**rpsJ – Small ribosomal subunit protein uS10 in Pseudomonas aeruginosa [Q9HWD4]**

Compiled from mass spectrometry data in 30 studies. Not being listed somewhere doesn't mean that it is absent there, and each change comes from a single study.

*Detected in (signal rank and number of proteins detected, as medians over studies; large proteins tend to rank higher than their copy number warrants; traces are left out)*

• cultured cells (Pseudomonas aeruginosa with Pseudomonas phage WCHPA-P1); rank 7 of 3400 (1 study)
• intracellular in epithelial cells (Pseudomonas aeruginosa with Homo sapiens); rank 28 of 4200 (1 study)
• cultured cells; rank 90 of 2400 (21 studies, middle half 63 to 170)
• cultured cells (Pseudomonas aeruginosa with Pseudomonas phage phiKZ); rank 120 of 3000 (2 studies, 63 to 180)

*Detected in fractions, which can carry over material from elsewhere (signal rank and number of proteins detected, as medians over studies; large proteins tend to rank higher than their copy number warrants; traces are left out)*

• cultured cells, soluble fraction; rank 32 of 2200 (1 study)
• cultured cells, membranes; rank 41 of 3600 (1 study)
• cultured cells, extracellular vesicles; rank 110 of 1500 (2 studies, 98 to 120)
• cultured cells, cell surface; rank 150 of 930 (1 study)
• cultured cells, polyphosphate granule-enriched pellet; rank 150 of 720 (1 study)

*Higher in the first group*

• nutrient-replete growth vs 48 h nitrogen starvation — Pseudomonas aeruginosa UCBPP-PA14 cells in MOPS minimal medium — 4.3x (n=4)

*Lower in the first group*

• carbenicillin (4 h) vs untreated 4 h control — Pseudomonas aeruginosa clinical isolate LESB58 grown in cation-adjusted Mueller-Hinton broth — 1.6x (n=4)
• 6 h vs 1 h of growth — Pseudomonas aeruginosa PA14 liquid cultures — 2.3x (n=4)
• 10 h vs 1 h of growth — Pseudomonas aeruginosa PA14 liquid cultures — 2.3x (n=4)

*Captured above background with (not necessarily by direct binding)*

• heme probe IW02 vs DMSO — probe-labelled, biotin-enriched proteins from Pseudomonas aeruginosa PAO1 cells — 5.1x (n=4)